# SAOUHSC_02129 (Staphostatin_A domain-containing protein) in Staphylococcus aureus [Q2G2R7]

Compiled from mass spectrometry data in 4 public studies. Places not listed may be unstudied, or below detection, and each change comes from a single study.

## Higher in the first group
* sorafenib-resistant isolate (2nd) vs wild type, in Staphylococcus aureus NCTC 8325 cells grown in B medium: 3.4x (n=4)
* A549 cell infection environment vs TSB medium, in ciprofloxacin-resistant Staphylococcus aureus (strain NCTC 8325 background): 1.6x (n=3)
* A549 cell infection environment vs TSB medium, in ciprofloxacin-sensitive Staphylococcus aureus (strain NCTC 8325 background): 1.7x (n=3)
* monensin-resistant mutant 2 vs susceptible parent strain, in Staphylococcus aureus USA300 JE2 strains grown in Mueller-Hinton broth: 2.7x (n=2)
* monensin-resistant mutant 4 vs susceptible parent strain, in Staphylococcus aureus USA300 JE2 strains grown in Mueller-Hinton broth: 2.8x (n=2)

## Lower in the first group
* 3.13 µM I16 vs DMSO, exponential phase, in Staphylococcus aureus NCTC 8325 cultures in exponential growth phase: 2.2x (n=3)
* 3.13 µM I16 vs DMSO, stationary phase, in Staphylococcus aureus NCTC 8325 cultures in stationary growth phase: quantified only in DMSO stationary (n=3)